Oryctolagus cuniculus SDHB (Iron-sulfur subunit of complex II)

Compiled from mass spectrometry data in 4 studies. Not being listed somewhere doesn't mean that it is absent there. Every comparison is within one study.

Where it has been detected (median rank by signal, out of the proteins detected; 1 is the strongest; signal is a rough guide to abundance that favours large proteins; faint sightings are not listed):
- heart left ventricle — rank 100 of 4300 (1 study)
- liver — rank 220 of 800 (3 studies, 210 to 750)
- liver (Oryctolagus cuniculus with Rabbit haemorrhagic disease virus) — rank 770 of 1200 (1 study)